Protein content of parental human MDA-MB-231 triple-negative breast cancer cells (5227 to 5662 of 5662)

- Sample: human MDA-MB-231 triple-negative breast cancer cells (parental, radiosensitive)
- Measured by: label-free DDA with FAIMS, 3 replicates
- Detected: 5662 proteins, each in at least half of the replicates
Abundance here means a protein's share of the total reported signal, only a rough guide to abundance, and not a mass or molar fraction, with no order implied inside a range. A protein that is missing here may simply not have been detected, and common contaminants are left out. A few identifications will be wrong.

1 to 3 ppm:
ADM (Pro-adrenomedullin); ASXL1 (Polycomb group protein ASXL1); ATP6AP2 (Renin receptor); BRPF1 (Peregrin); C2CD3 (C2 domain-containing protein 3); CERS5 (Ceramide synthase 5); DCP2 (m7GpppN-mRNA hydrolase); DOK1 (Docking protein 1); DONSON (Protein downstream neighbor of Son); FAM98C (Protein FAM98C); FANCA (Fanconi anemia group A protein); FN1 (Fibronectin); GPATCH2L (G patch domain-containing protein 2-like); GPBP1L1 (Vasculin-like protein 1); GSTCD (Glutathione S-transferase C-terminal domain-containing protein); HARS2 (Histidine--tRNA ligase, mitochondrial); ING2 (Inhibitor of growth protein 2); INIP (SOSS complex subunit C); MICALL1 (MICAL-like protein 1); MTERF3 (Transcription termination factor 3, mitochondrial); NOC3L (Nucleolar complex protein 3 homolog).
NOTCH3 (Neurogenic locus notch homolog protein 3); PAPOLG (Poly(A) polymerase gamma); PIK3C2A (Phosphatidylinositol 4-phosphate 3-kinase C2 domain-containing subunit alpha); PLXNA2 (Plexin-A2); PRKD2 (Serine/threonine-protein kinase D2); PRSS23 (Serine protease 23); RAB43 (Ras-related protein Rab-43); RBCK1 (RanBP-type and C3HC4-type zinc finger-containing protein 1); RBM28 (RNA-binding protein 28); RNF149 (E3 ubiquitin-protein ligase RNF149); SMARCA2 (SWI/SNF-related matrix-associated actin-dependent regulator of chromatin subfamily A member 2); TASP1 (Threonine aspartase 1); TEFM (Transcription elongation factor, mitochondrial); TGFB2 (Transforming growth factor beta-2 proprotein); TIMP2 (Metalloproteinase inhibitor 2); TSC1 (Hamartin); TUBB2B (Tubulin beta-2B chain); UPRT (Uracil phosphoribosyltransferase homolog); ZDHHC17 (Palmitoyltransferase ZDHHC17); ZNF143 (Zinc finger protein 143).

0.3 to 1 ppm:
ABCC3 (ATP-binding cassette sub-family C member 3); ABL1 (Tyrosine-protein kinase ABL1); ACAD10 (Acyl-CoA dehydrogenase family member 10); ACSF2 (Medium-chain acyl-CoA ligase ACSF2, mitochondrial); ACSS1 (Acetyl-coenzyme A synthetase 2-like, mitochondrial); ADA (Adenosine deaminase); AFF1 (AF4/FMR2 family member 1); AGPAT2 (1-acyl-sn-glycerol-3-phosphate acyltransferase beta); AGRN (Agrin); AHCYL2 (Adenosylhomocysteinase 3); AKR1B15 (Aldo-keto reductase family 1 member B15); AKTIP (AKT-interacting protein); AMOTL2 (Angiomotin-like protein 2); ANKRD27 (Ankyrin repeat domain-containing protein 27); ANKRD44 (Serine/threonine-protein phosphatase 6 regulatory ankyrin repeat subunit B); ANTXR1 (Anthrax toxin receptor 1); AOC1 (Diamine oxidase [copper-containing]); AP5Z1 (AP-5 complex subunit zeta-1); APAF1 (Apoptotic protease-activating factor 1).
APC (Adenomatous polyposis coli protein); ARHGAP11A (Rho GTPase-activating protein 11A); ARHGAP42 (Rho GTPase-activating protein 42); ARHGEF17 (Rho guanine nucleotide exchange factor 17); ARHGEF40 (Rho guanine nucleotide exchange factor 40); ARL4C (ADP-ribosylation factor-like protein 4C); ATG2B (Autophagy-related protein 2 homolog B); ATG4C (Cysteine protease ATG4C); ATP1A3 (Sodium/potassium-transporting ATPase subunit alpha-3); ATP2B4 (Plasma membrane calcium-transporting ATPase 4); ATP6V0A2 (V-type proton ATPase 116 kDa subunit a 2); BARD1 (BRCA1-associated RING domain protein 1); BCAS2 (Pre-mRNA-splicing factor SPF27); BNIP3L (BCL2/adenovirus E1B 19 kDa protein-interacting protein 3-like); BRD7 (Bromodomain-containing protein 7); C15orf61 (Uncharacterized protein C15orf61); C2CD2 (C2 domain-containing protein 2); C8orf82 (UPF0598 protein C8orf82); CALB1 (Calbindin).
CAPN15 (Calpain-15); CBR4 (3-oxoacyl-[acyl-carrier-protein] reductase); CCDC117 (Coiled-coil domain-containing protein 117); CCDC8 (Coiled-coil domain-containing protein 8); CCP110 (Centriolar coiled-coil protein of 110 kDa); CDAN1 (Codanin-1); CDCA2 (Cell division cycle-associated protein 2); CEMIP2 (Cell surface hyaluronidase CEMIP2); CENATAC (Centrosomal AT-AC splicing factor); CENPP (Centromere protein P); CEP20 (Centrosomal protein 20); CEP290 (Centrosomal protein of 290 kDa); CEP76 (Centrosomal protein of 76 kDa); CGN (Cingulin); CHM (Rab proteins geranylgeranyltransferase component A 1); CHST14 (Carbohydrate sulfotransferase 14); CIC (Protein capicua homolog); CINP (Cyclin-dependent kinase 2-interacting protein); COMMD7 (COMM domain-containing protein 7).
COQ5 (2-methoxy-6-polyprenyl-1,4-benzoquinol methylase, mitochondrial); CPNE2 (Copine-2); CROCC2 (Ciliary rootlet coiled-coil protein 2); CRTC2 (CREB-regulated transcription coactivator 2); CTIF (CBP80/20-dependent translation initiation factor); CUL7 (Cullin-7); DCAF10 (DDB1- and CUL4-associated factor 10); DCTPP1 (dCTP pyrophosphatase 1); DDX31 (ATP-dependent DNA helicase DDX31); DDX52 (Probable ATP-dependent RNA helicase DDX52); DENND11 (DENN domain-containing protein 11); DENND4C (DENN domain-containing protein 4C); DHRS13 (Dehydrogenase/reductase SDR family member 13); DMXL2 (DmX-like protein 2); DNMT3A (DNA (cytosine-5)-methyltransferase 3A); DPH7 (Diphthine methyltransferase); E2F3 (Transcription factor E2F3); EDEM1 (ER degradation-enhancing alpha-mannosidase-like protein 1); ELL2 (RNA polymerase II elongation factor ELL2).
EPC2 (Enhancer of polycomb homolog 2); EPHB4 (Ephrin type-B receptor 4); EPHX4 (Epoxide hydrolase 4); ETV6 (Transcription factor ETV6); EVI5 (Ecotropic viral integration site 5 protein homolog); FAM120C (Constitutive coactivator of PPAR-gamma-like protein 2); FAM234A (Protein FAM234A); FER (Tyrosine-protein kinase Fer); FGFRL1 (Fibroblast growth factor receptor-like 1); FHIT (Bis(5'-adenosyl)-triphosphatase); FLCN (Folliculin); FLOT2 (Flotillin-2); FOXM1 (Forkhead box protein M1); FRMD4A (FERM domain-containing protein 4A); FRMD8 (FERM domain-containing protein 8); GAMT (Guanidinoacetate N-methyltransferase); GAS2L1 (GAS2-like protein 1); GATA6 (Transcription factor GATA-6); GIGYF1 (GRB10-interacting GYF protein 1).
GNA12 (Guanine nucleotide-binding protein subunit alpha-12); GOLPH3L (Golgi phosphoprotein 3-like); GON4L (GON-4-like protein); GTPBP2 (GTP-binding protein 2); H1-2 (Histone H1.2); H6PD (GDH/6PGL endoplasmic bifunctional protein); HAUS1 (HAUS augmin-like complex subunit 1); HAUS2 (HAUS augmin-like complex subunit 2); HCFC2 (Host cell factor 2); HDAC6 (Protein deacetylase HDAC6); HEATR5A (HEAT repeat-containing protein 5A); HECTD4 (Probable E3 ubiquitin-protein ligase HECTD4); HELZ2 (3'-5' exoribonuclease HELZ2); HJURP (Holliday junction recognition protein); HLA-E (HLA class I histocompatibility antigen, alpha chain E); HMGCS2 (Hydroxymethylglutaryl-CoA synthase, mitochondrial); HSF2 (Heat shock factor protein 2); HSP90AB3P (Putative heat shock protein HSP 90-beta-3); IFIT2 (Interferon-induced protein with tetratricopeptide repeats 2).
IL18 (Interleukin-18); INO80B (INO80 complex subunit B); IP6K1 (Inositol hexakisphosphate kinase 1); IQCJ-SCHIP1 (IQCJ-SCHIP1 readthrough transcript protein); IRF2 (Interferon regulatory factor 2); ITPR1 (Inositol 1,4,5-trisphosphate-gated calcium channel ITPR1); JADE3 (Protein Jade-3); JPH1 (Junctophilin-1); KANSL1 (KAT8 regulatory NSL complex subunit 1); KATNAL1 (Katanin p60 ATPase-containing subunit A-like 1); KIAA0319L (Dyslexia-associated protein KIAA0319-like protein); KLHDC3 (Kelch domain-containing protein 3); KLHL20 (Kelch-like protein 20); KLHL4 (Kelch-like protein 4); KLHL7 (Kelch-like protein 7); KRT19 (Keratin, type I cytoskeletal 19); L3MBTL3 (Lethal(3)malignant brain tumor-like protein 3); LAPTM5 (Lysosomal-associated transmembrane protein 5); LIMD2 (LIM domain-containing protein 2).
LMBRD2 (G-protein coupled receptor-associated protein LMBRD2); LONP2 (Lon protease homolog 2, peroxisomal); LRIF1 (Ligand-dependent nuclear receptor-interacting factor 1); LRRC1 (Leucine-rich repeat-containing protein 1); MAP2K5 (Dual specificity mitogen-activated protein kinase kinase 5); MAPDA (N6-Methyl-AMP deaminase); MAPK13 (Mitogen-activated protein kinase 13); MAPK9 (Mitogen-activated protein kinase 9); MAPKBP1 (Mitogen-activated protein kinase-binding protein 1); MARF1 (Meiosis regulator and mRNA stability factor 1); MGAT5 (Alpha-1,6-mannosylglycoprotein 6-beta-N-acetylglucosaminyltransferase A); MIB1 (E3 ubiquitin-protein ligase MIB1); MICAL3 ([F-actin]-monooxygenase MICAL3); MITF (Microphthalmia-associated transcription factor); MKRN1 (E3 ubiquitin-protein ligase makorin-1); MRC2 (C-type mannose receptor 2); MROH1 (Maestro heat-like repeat-containing protein family member 1); MT-CO1 (Cytochrome c oxidase subunit 1); MTMR14 (Phosphatidylinositol-3,5-bisphosphate 3-phosphatase MTMR14).
MYO10 (Unconventional myosin-X); MYO5B (Unconventional myosin-Vb); NAA20 (N-alpha-acetyltransferase 20); NADSYN1 (Glutamine-dependent NAD(+) synthetase); NCK2 (Cytoplasmic protein NCK2); NDUFAF7 (Protein arginine methyltransferase NDUFAF7, mitochondrial); NEK1 (Serine/threonine-protein kinase Nek1); NEPRO (Nucleolus and neural progenitor protein); NEURL4 (Neuralized-like protein 4); NEXN (Nexilin); NHS (Actin remodeling regulator NHS); NKIRAS2 (NF-kappa-B inhibitor-interacting Ras-like protein 2); NOL4L (Nucleolar protein 4-like); NOL6 (Nucleolar protein 6); NSMAF (Protein FAN); OGFOD3 (2-oxoglutarate and iron-dependent oxygenase domain-containing protein 3); OIP5 (Protein Mis18-beta); ORC1 (Origin recognition complex subunit 1); OSBPL2 (Oxysterol-binding protein-related protein 2).
OSMR (Oncostatin-M-specific receptor subunit beta); OXNAD1 (Oxidoreductase NAD-binding domain-containing protein 1); PAAT (ATPase PAAT); PABIR1 (PPP2R1A-PPP2R2A-interacting phosphatase regulator 1); PANK1 (Pantothenate kinase 1); PAQR7 (Membrane progestin receptor alpha); PARP12 (Protein mono-ADP-ribosyltransferase PARP12); PCGF6 (Polycomb group RING finger protein 6); PEX1 (Peroxisomal ATPase PEX1); PGGHG (Protein-glucosylgalactosylhydroxylysine glucosidase); PHACTR2 (Phosphatase and actin regulator 2); PHYH (Phytanoyl-CoA dioxygenase, peroxisomal); PIK3CA (Phosphatidylinositol 4,5-bisphosphate 3-kinase catalytic subunit alpha isoform); PIK3CB (Phosphatidylinositol 4,5-bisphosphate 3-kinase catalytic subunit beta isoform); PKP1 (Plakophilin-1); PLA2G4A (Cytosolic phospholipase A2); PLCB4 (1-phosphatidylinositol 4,5-bisphosphate phosphodiesterase beta-4); PLEK2 (Pleckstrin-2); PLEKHA3 (Pleckstrin homology domain-containing family A member 3).
PLEKHG4 (Puratrophin-1); PLXNB1 (Plexin-B1); PMS2 (Mismatch repair endonuclease PMS2); POFUT2 (GDP-fucose protein O-fucosyltransferase 2); POLG (DNA polymerase subunit gamma-1); POMGNT2 (Protein O-linked-mannose beta-1,4-N-acetylglucosaminyltransferase 2); PPP1R3D (Protein phosphatase 1 regulatory subunit 3D); PPP2R2D (Serine/threonine-protein phosphatase 2A 55 kDa regulatory subunit B delta isoform); PPP3R1 (Calcineurin subunit B type 1); PPP6R2 (Serine/threonine-protein phosphatase 6 regulatory subunit 2); PREPL (Prolyl endopeptidase-like); PRKD3 (Serine/threonine-protein kinase D3); PRMT6 (Protein arginine N-methyltransferase 6); PSD3 (PH and SEC7 domain-containing protein 3); PTPRE (Receptor-type tyrosine-protein phosphatase epsilon); RAB11FIP2 (Rab11 family-interacting protein 2); RAB25 (Ras-related protein Rab-25); RAB33B (Ras-related protein Rab-33B); RAB4B (Ras-related protein Rab-4B).
RAD9A (Cell cycle checkpoint control protein RAD9A); RALGAPA1 (Ral GTPase-activating protein subunit alpha-1); RANBP6 (Ran-binding protein 6); RAPGEF6 (Rap guanine nucleotide exchange factor 6); RARS2 (Probable arginine--tRNA ligase, mitochondrial); RBM12B (RNA-binding protein 12B); RBSN (Rabenosyn-5); RCCD1 (RCC1 domain-containing protein 1); RFFL (E3 ubiquitin-protein ligase rififylin); RGL2 (Ral guanine nucleotide dissociation stimulator-like 2); RHOB (Rho-related GTP-binding protein RhoB); RHPN2 (Rhophilin-2); RIN2 (Ras and Rab interactor 2); RIN3 (Ras and Rab interactor 3); RIT1 (GTP-binding protein Rit1); RNASEH1 (Ribonuclease H1); RNF169 (E3 ubiquitin-protein ligase RNF169); RREB1 (Ras-responsive element-binding protein 1); RTEL1 (Regulator of telomere elongation helicase 1).
RWDD2B (RWD domain-containing protein 2B); SAPCD2 (Suppressor APC domain-containing protein 2); SBF1 (Myotubularin-related protein 5); SCRN3 (Secernin-3); SDR39U1 (Epimerase family protein SDR39U1); SEPHS2 (Selenide, water dikinase 2); SEPTIN6 (Septin-6); SETMAR (Histone-lysine N-methyltransferase SETMAR); SH2B3 (SH2B adapter protein 3); SH2D5 (SH2 domain-containing protein 5); SKIC3 (Superkiller complex protein 3); SLC20A2 (Sodium-dependent phosphate transporter 2); SLC25A25 (Mitochondrial adenyl nucleotide antiporter SLC25A25); SLC25A31 (ADP/ATP translocase 4); SLC25A46 (Mitochondrial outer membrane protein SLC25A46); SLC27A1 (Long-chain fatty acid transport protein 1); SLC30A5 (Proton-coupled zinc antiporter SLC30A5); SMC6 (Structural maintenance of chromosomes protein 6); SMCR8 (Guanine nucleotide exchange protein SMCR8).
SNIP1 (Smad nuclear-interacting protein 1); SNX16 (Sorting nexin-16); SPATS2 (Spermatogenesis-associated serine-rich protein 2); SPTBN5 (Spectrin beta chain, non-erythrocytic 5); SRCAP (Helicase SRCAP); STAG1 (Cohesin subunit SA-1); STAT2 (Signal transducer and activator of transcription 2); STK38L (Serine/threonine-protein kinase 38-like); SUGP2 (SURP and G-patch domain-containing protein 2); SYDE1 (Rho GTPase-activating protein SYDE1); SYNE1 (Nesprin-1); SYNRG (Synergin gamma); TAF1B (TATA box-binding protein-associated factor RNA polymerase I subunit B); TAF4 (Transcription initiation factor TFIID subunit 4); TAF5 (Transcription initiation factor TFIID subunit 5); TAF6 (Transcription initiation factor TFIID subunit 6); TBC1D22B (TBC1 domain family member 22B); TCEA2 (Transcription elongation factor A protein 2); TCTN3 (Tectonic-3).
TDRD7 (Tudor domain-containing protein 7); TEAD1 (Transcriptional enhancer factor TEF-1); TGFBR1 (TGF-beta receptor type-1); THBS4 (Thrombospondin-4); TIAM1 (Rho guanine nucleotide exchange factor TIAM1); TMEM59 (Transmembrane protein 59); TOM1L2 (TOM1-like protein 2); TOPBP1 (DNA topoisomerase 2-binding protein 1); TPH1 (Tryptophan 5-hydroxylase 1); TRIM3 (Tripartite motif-containing protein 3); TRIM59 (Tripartite motif-containing protein 59); TRIOBP (TRIO and F-actin-binding protein); TTC7B (Tetratricopeptide repeat protein 7B); TWNK (Twinkle mtDNA helicase); TYK2 (Non-receptor tyrosine-protein kinase TYK2); UBAC1 (Ubiquitin-associated domain-containing protein 1); UGGT2 (UDP-glucose:glycoprotein glucosyltransferase 2); ULBP1 (UL16-binding protein 1); UNC93B1 (Protein unc-93 homolog B1).
UQCC4 (Ubiquinol-cytochrome c reductase complex assembly factor 4); USF1 (Upstream stimulatory factor 1); USP54 (Ubiquitin carboxyl-terminal hydrolase 54); USP6NL (USP6 N-terminal-like protein); VPS13B (Intermembrane lipid transfer protein VPS13B); VWA8 (von Willebrand factor A domain-containing protein 8); WDFY3 (WD repeat and FYVE domain-containing protein 3); XPC (DNA repair protein complementing XP-C cells); XRCC3 (DNA repair protein XRCC3); YEATS2 (YEATS domain-containing protein 2); YIF1A (Protein YIF1A); YJU2B (Probable splicing factor YJU2B); YY1AP1 (YY1-associated protein 1); ZBTB21 (Zinc finger and BTB domain-containing protein 21); ZC2HC1A (Zinc finger C2HC domain-containing protein 1A); ZCCHC4 (rRNA N(6)-adenosine-methyltransferase ZCCHC4); ZDHHC6 (Palmitoyltransferase ZDHHC6); ZFYVE26 (Zinc finger FYVE domain-containing protein 26); ZMYM2 (Zinc finger MYM-type protein 2).
ZNF106 (Zinc finger protein 106); ZNF410 (Zinc finger protein 410); ZNF609 (Zinc finger protein 609); ZNF629 (Zinc finger protein 629); ZNF644 (Zinc finger protein 644); ZSWIM8 (Zinc finger SWIM domain-containing protein 8).

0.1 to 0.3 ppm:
AP1S3 (AP-1 complex subunit sigma-3); ASAP2 (Arf-GAP with SH3 domain, ANK repeat and PH domain-containing protein 2); AZGP1 (Zinc-alpha-2-glycoprotein); B3GALNT1 (UDP-GalNAc:beta-1,3-N-acetylgalactosaminyltransferase 1); BCAM (Basal cell adhesion molecule); BEND3 (BEN domain-containing protein 3); BICD1 (Protein bicaudal D homolog 1); CACUL1 (CDK2-associated and cullin domain-containing protein 1); CDC7 (Cell division cycle 7-related protein kinase); CEP350 (Centrosome-associated protein 350); COG6 (Conserved oligomeric Golgi complex subunit 6); COIL (Coilin); COL4A2 (Collagen alpha-2(IV) chain); COL6A2 (Collagen alpha-2(VI) chain); CROT (Peroxisomal carnitine O-octanoyltransferase); CYLD (Ubiquitin carboxyl-terminal hydrolase CYLD); DCAF11 (DDB1- and CUL4-associated factor 11); DDHD2 (Triacylglycerol hydrolase DDHD2); DDX60 (Probable ATP-dependent RNA helicase DDX60); DENND4B (DENN domain-containing protein 4B); DHX33 (ATP-dependent RNA helicase DHX33); DPF1 (Zinc finger protein neuro-d4).
DXO (Decapping and exoribonuclease protein); EIF1B (Eukaryotic translation initiation factor 1b); FOXN3 (Forkhead box protein N3); GCAT (2-amino-3-ketobutyrate coenzyme A ligase, mitochondrial); GMPR (GMP reductase 1); GPBP1 (Vasculin); GSE1 (Genetic suppressor element 1); H1-5 (Histone H1.5); IFT56 (Intraflagellar transport protein 56); INCENP (Inner centromere protein); ITGB4 (Integrin beta-4); KIF13A (Kinesin-like protein KIF13A); LAMA5 (Laminin subunit alpha-5); LRRK1 (Leucine-rich repeat serine/threonine-protein kinase 1); MAD2L1BP (MAD2L1-binding protein); MAGI3 (Membrane-associated guanylate kinase, WW and PDZ domain-containing protein 3); MT-ND1 (NADH-ubiquinone oxidoreductase chain 1); MYLK (Myosin light chain kinase, smooth muscle); NAGPA (N-acetylglucosamine-1-phosphodiester alpha-N-acetylglucosaminidase); NF2 (Merlin); NFIX (Nuclear factor 1 X-type); NUDT4B (Diphosphoinositol polyphosphate phosphohydrolase NUDT4B).
OSGEPL1 (tRNA N6-adenosine threonylcarbamoyltransferase, mitochondrial); PANK3 (Pantothenate kinase 3); PEDS1 (Plasmanylethanolamine desaturase 1); PIGQ (Phosphatidylinositol N-acetylglucosaminyltransferase subunit Q); PITPNM1 (Membrane-associated phosphatidylinositol transfer protein 1); POGLUT2 (Protein O-glucosyltransferase 2); PPIL2 (RING-type E3 ubiquitin-protein ligase PPIL2); PRKAA2 (5'-AMP-activated protein kinase catalytic subunit alpha-2); PRKAB2 (5'-AMP-activated protein kinase subunit beta-2); PTPRS (Receptor-type tyrosine-protein phosphatase S); PUS10 (tRNA pseudouridine synthase Pus10); RBM15B (Putative RNA-binding protein 15B); RBM41 (RNA-binding protein 41); ROBO3 (Roundabout homolog 3); RRM2B (Ribonucleoside-diphosphate reductase subunit M2 B); SARDH (Sarcosine dehydrogenase, mitochondrial); SH2B1 (SH2B adapter protein 1); SLC12A9 (Solute carrier family 12 member 9); SRSF8 (Serine/arginine-rich splicing factor 8); STK11IP (Serine/threonine-protein kinase 11-interacting protein); SYTL2 (Synaptotagmin-like protein 2); TASOR (Protein TASOR).
TLK1 (Serine/threonine-protein kinase tousled-like 1); TNRC6C (Trinucleotide repeat-containing gene 6C protein); TNXB (Tenascin-X); TTC17 (Tetratricopeptide repeat protein 17); WWC2 (Protein WWC2); ZNF277 (Zinc finger protein 277); ZNF581 (Zinc finger protein 581); ZNF800 (Zinc finger protein 800); ZZEF1 (Zinc finger ZZ-type and EF-hand domain-containing protein 1).

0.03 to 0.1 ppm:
ALMS1 (Centrosome-associated protein ALMS1); BMP10 (Bone morphogenetic protein 10); BRAF (Serine/threonine-protein kinase B-raf); IFT172 (Intraflagellar transport protein 172 homolog); MELTF (Melanotransferrin); RNASET2 (Ribonuclease T2); TRIM2 (Tripartite motif-containing protein 2); TRPC4AP (Short transient receptor potential channel 4-associated protein); ZC3H7B (Zinc finger CCCH domain-containing protein 7B).

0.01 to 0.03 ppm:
PDCD11 (Protein RRP5 homolog).